Sus scrofa TTC7B – Tetratricopeptide repeat domain 7B

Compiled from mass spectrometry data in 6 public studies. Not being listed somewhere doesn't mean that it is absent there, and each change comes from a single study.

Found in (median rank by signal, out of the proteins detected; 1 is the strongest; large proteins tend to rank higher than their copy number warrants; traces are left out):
  caudate nucleus  rank 1600 of 5100 (1 study)
  cerebral cortex  rank 1800 of 4600 (1 study)
  left atrium  rank 3200 of 5200 (1 study)
  pituitary gland  rank 3700 of 6400 (1 study)
  left ventricle  rank 3300 of 5000 (1 study)
  right ventricle  rank 3400 of 5000 (1 study)
  endometrium  rank 3500 of 5100 (1 study)
  pancreas  rank 4700 of 6900 (1 study)

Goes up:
  240 days vs 60 days of age [backfat of Ningxiang barrow pigs]: 1.6× (n=3)
  360 days vs 60 days of age [backfat of Ningxiang barrow pigs]: 1.6× (n=3)